A8K3E7 cDNA FLJ76257, highly similar to Homo sapiens DIP13 beta (DIP13B), mRNA, Homo sapiens

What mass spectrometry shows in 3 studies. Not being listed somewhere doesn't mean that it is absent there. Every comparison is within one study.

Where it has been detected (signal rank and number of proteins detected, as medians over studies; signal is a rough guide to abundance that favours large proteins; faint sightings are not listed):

T24 cells [#2000 of 5700 (1 study)]
craniopharyngioma [#2400 of 5300 (1 study)]
coronary artery smooth muscle cells [#2300 of 3400 (1 study)]